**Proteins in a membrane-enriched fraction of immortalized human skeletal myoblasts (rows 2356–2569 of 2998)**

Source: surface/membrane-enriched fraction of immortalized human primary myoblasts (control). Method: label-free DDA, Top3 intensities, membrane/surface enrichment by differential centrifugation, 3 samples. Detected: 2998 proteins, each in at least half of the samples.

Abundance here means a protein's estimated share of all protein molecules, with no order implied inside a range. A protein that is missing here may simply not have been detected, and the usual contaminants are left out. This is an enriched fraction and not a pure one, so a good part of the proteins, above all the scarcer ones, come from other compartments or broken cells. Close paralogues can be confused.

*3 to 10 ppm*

| gene | annotated in |
| --- | --- |
| ADARB1 | nucleus and nucleolus |
| ADD1 | cytoplasm and cytoskeleton |
| ADD3 | cytoplasm and cytoskeleton |
| ADIPOR1 | cell membrane |
| AFAP1 | cytoplasm and cytoskeleton |
| AFG2A | cytoplasm and mitochondrion |
| AIFM2 | lipid droplet and cell membrane |
| AK6 | cytoplasm and nucleus |
| AKAP8 | nucleus and nucleolus |
| ALDH1B1 | mitochondrion |
| ALG9 | endoplasmic reticulum |
| APEX1 | nucleus and nucleolus |
| APOBEC3F | cytoplasm and p-body |
| ARF5 | Golgi and cytoplasm |
| ARFGEF2 | cytoplasm and membrane |
| ARHGEF1 | cytoplasm and membrane |
| ARHGEF10 |  |
| ATP11B | recycling endosome membrane and early endosome |
| ATP5PF | mitochondrion |
| BMS1 | nucleus and nucleolus |
| BORCS7 | lysosome |
| BUB3 | nucleus and chromosome |
| CADM3 | cell membrane and cell junction |
| CALD1 | cytoplasm and cytoskeleton |
| CCDC134 | endoplasmic reticulum and secreted |
| CCZ1/CCZ1B | lysosome |
| CDKAL1 | endoplasmic reticulum |
| CELF1 | nucleus and cytoplasm |
| CFAP20 | nucleus and cytoplasm |
| CHMP1A | cytoplasm and endosome membrane |
| CHPF | Golgi and cytoplasm |
| CHST3 | Golgi |
| CIAO2B | nucleus and cytoplasm |
| CLASP1 | cytoplasm and cytoskeleton |
| CLDN12 | cell junction and tight junction |
| CLDND1 | cell junction and tight junction |
| CLMN | membrane |
| CLN6 | endoplasmic reticulum |
| CLTB | cytoplasmic vesicle membrane and membrane |
| CNNM3 | cell membrane |
| CNOT2 | cytoplasm and nucleus |
| CNPY2 | endoplasmic reticulum |
| COL12A1 | secreted and extracellular space |
| COPS5 | cytoplasm and cytosol |
| COPS7B | cytoplasm and nucleus |
| CPNE7 | cytoplasm and nucleus |
| CPSF1 | nucleus and nucleoplasm |
| CPSF6 | nucleus and nucleoplasm |
| CSNK1E | cytoplasm and nucleus |
| CSNK1G2 | cytoplasm and cell cortex |
| CTR9 | nucleus |
| DARS1 | cytoplasm and cytosol |
| DDX3Y | cytoplasm and nucleus |
| DHX29 | cytoplasm |
| DLGAP4 | membrane |
| DRG1 | nucleus and cytoplasm |
| DTYMK |  |
| DUSP23 | cytoplasm and cytosol |
| EIF2AK4 | cytoplasm |
| EIF2B1 | cytoplasm and cytosol |
| EMC8 | endoplasmic reticulum |
| EPB41L3 | cytoplasm and cytoskeleton |
| ERCC3 | nucleus |
| EXT2 | Golgi and endoplasmic reticulum |
| FABP3 | cytoplasm |
| FAM171B | cytoplasmic granule and membrane |
| FAM174A | membrane |
| FAM210A | membrane and mitochondrion |
| FAM234A | membrane |
| FAM3A | secreted |
| FKBP2 | endoplasmic reticulum |
| FKBP4 | cytoplasm and cytosol |
| GAA | lysosome |
| GARS1 | cytoplasm and cell projection |
| GHDC | endoplasmic reticulum and nucleus |
| GNG10 | cell membrane |
| GOLPH3 | Golgi and mitochondrion |
| GOPC | cytoplasm and Golgi |
| GRSF1 | mitochondrion and cytoplasm |
| HGS | cytoplasm and early endosome membrane |
| HNRNPF | nucleus and nucleoplasm |
| HSPA13 | microsome and endoplasmic reticulum |
| HSPB8 | cytoplasm and nucleus |
| HSPE1 | mitochondrion |
| HVCN1 | cell membrane and apical cell membrane |
| IGDCC4 | cell membrane |
| IGF2 | secreted |
| KDELR2 | endoplasmic reticulum and Golgi |
| KPNA3 | cytoplasm and nucleus |
| LAP3 | cytoplasm |
| LAPTM5 | lysosome |
| LRP6 | cell membrane and endoplasmic reticulum |
| MAP1S | nucleus and cytoplasm |
| MAP3K6 |  |
| MARCHF5 | mitochondrion and endoplasmic reticulum |
| MARK2 | cell membrane and cytoplasm |
| MBNL1 | nucleus and cytoplasm |
| MCTS1 | cytoplasm |
| MCU | mitochondrion |
| MFSD14A | membrane |
| MMS19 | nucleus and cytoplasm |
| MPC2 | mitochondrion |
| MRPL13 | mitochondrion |
| MRPL18 | mitochondrion |
| MRPS17 | mitochondrion |
| MRPS24 | mitochondrion |
| MSH6 | nucleus and chromosome |
| MTA1 | nucleus and cytoplasm |
| MTPN | cytoplasm and nucleus |
| NAGPA | Golgi |
| NAPG | membrane and Golgi |
| NDUFA11 | mitochondrion |
| NDUFA3 | mitochondrion |
| NDUFB3 | mitochondrion |
| NEK7 | nucleus and cytoplasm |
| NGDN | nucleus and nucleolus |
| NHP2 | nucleus and nucleolus |
| NIPA1 | cell membrane and early endosome |
| NPDC1 | membrane |
| NUMB | cell membrane and endosome membrane |
| PAK4 | cytoplasm |
| PALM2AKAP2 | apical cell membrane |
| PATL1 | cytoplasm and p-body |
| PBRM1 | nucleus |
| PCDHB16 | membrane |
| PCM1 | cytoplasm and cytoskeleton |
| PCNT | cytoplasm and cytoskeleton |
| PCYT1A | cytoplasm and cytosol |
| PDE4D | apical cell membrane and cytoplasm |
| PDLIM5 | postsynaptic density and presynapse |
| PEAK1 | cytoplasm and cytoskeleton |
| PFDN2 | nucleus and cytoplasm |
| PFN2 | cytoplasm and cytoskeleton |
| PGAP4 | Golgi |
| PKP4 | cell junction and desmosome |
| PLOD3 | rough endoplasmic reticulum and endoplasmic reticulum |
| PLS3 | cytoplasm |
| PMVK | cytoplasm and cytosol |
| PNN | nucleus and cell junction |
| POMK | endoplasmic reticulum |
| PPFIA1 | cytoplasm and cell cortex |
| PPIL1 | nucleus |
| PPP2R5D | cytoplasm and nucleus |
| PRMT1 | nucleus and nucleoplasm |
| PSENEN | endoplasmic reticulum and Golgi |
| PSMA6 | cytoplasm and nucleus |
| PSMB1 | cytoplasm and nucleus |
| PSMB4 | cytoplasm and nucleus |
| PSME3 | nucleus and cytoplasm |
| RAD23B | nucleus and cytoplasm |
| RBBP4 | nucleus and chromosome |
| RBM14 | nucleus and nucleolus |
| RBM17 | nucleus |
| RBM3 | nucleus and cytoplasm |
| RBMS1 | nucleus |
| RBX1 | cytoplasm and nucleus |
| RECQL | nucleus |
| REEP4 | endoplasmic reticulum |
| RELCH | recycling endosome and Golgi |
| RFC1 | nucleus |
| RFC5 | nucleus |
| RIN1 | cytoplasm and membrane |
| RNFT1 | endoplasmic reticulum |
| ROMO1 | mitochondrion |
| RTRAF | nucleus and cytoplasm |
| SCFD2 |  |
| SCO1 | mitochondrion |
| SCPEP1 | secreted |
| SELENOF | endoplasmic reticulum |
| SLC15A3 | lysosome and endosome membrane |
| SLC2A8 | cell membrane and cytoplasmic vesicle membrane |
| SLC5A3 | apical cell membrane and basolateral cell membrane |
| SLC66A1 | lysosome |
| SLC9A6 | endosome membrane and recycling endosome membrane |
| SMARCA5 | nucleus and chromosome |
| SMARCD3 | nucleus |
| SNRNP40 | nucleus |
| SRP9 | cytoplasm |
| SRSF5 | nucleus |
| STAMBP | nucleus and membrane |
| STK38 | nucleus and cytoplasm |
| SUMO1/SUMO1P1 | nucleus and cytoplasm |
| SYAP1 | cytoplasm and perinuclear region |
| SYDE1 |  |
| TARS1 | cytoplasm |
| TBK1 | cytoplasm |
| TCAF1 | cell membrane |
| TEX2 | endoplasmic reticulum and nucleus |
| TGFBRAP1 | cytoplasm and early endosome |
| TIMP1 | secreted |
| TIMP3 | secreted and extracellular space |
| TMEM14C | mitochondrion |
| TMEM41B | endoplasmic reticulum and endomembrane system |
| TMSB4X | cytoplasm and cytoskeleton |
| TMUB2 | membrane |
| TOMM7 | mitochondrion |
| TRIM56 | cytoplasm |
| TRIOBP | nucleus and cytoplasm |
| TYK2 |  |
| TYRO3 | cell membrane |
| UACA | nucleus and cytoplasm |
| UBE2D3/UBE2D2 | cell membrane and endosome membrane |
| UBE2I | nucleus and cytoplasm |
| UBE2V2 |  |
| UBE4A | cytoplasm |
| USP5 | cytoplasm and stress granule |
| VEZT | cell membrane and cell projection |
| VPS25 | cytoplasm and endosome membrane |
| WASH3P/WASH2P/WASH6P/… | early endosome and early endosome membrane |
| WDR12 | nucleus and nucleolus |
| WDR6 | cytoplasm |
| WDR82 | nucleus and chromosome |
| WRNIP1 | nucleus and cytoplasm |
| ZDHHC7 | Golgi |